RRBP1, Ribosome binding protein 1, Chlorocebus sabaeus [A0A0D9RGV0]

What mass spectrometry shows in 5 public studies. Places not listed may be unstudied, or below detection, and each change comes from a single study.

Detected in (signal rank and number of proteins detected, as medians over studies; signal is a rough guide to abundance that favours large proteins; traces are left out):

Vero E6 cells  no. 200 of 5100 (2 studies, 46 to 340)
Vero E6 cells (Chlorocebus sabaeus with Severe acute respiratory syndrome coronavirus 2)  no. 270 of 4300 (4 studies, 98 to 450)
COS-7 cells  no. 510 of 7900 (1 study)